== Chlorocebus sabaeus HGS (Hepatocyte growth factor-regulated tyrosine kinase substrate) [A0A0D9S4K7] ==

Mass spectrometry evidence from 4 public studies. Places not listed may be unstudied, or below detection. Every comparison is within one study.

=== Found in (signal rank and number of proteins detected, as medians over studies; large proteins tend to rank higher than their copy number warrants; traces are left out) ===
Vero E6 cells  rank 680 of 5100 (2 studies, 570 to 800)
Vero E6 cells (Chlorocebus sabaeus with Severe acute respiratory syndrome coronavirus 2)  rank 1000 of 4400 (3 studies, 750 to 1800)
COS-7 cells  rank 3200 of 7900 (1 study)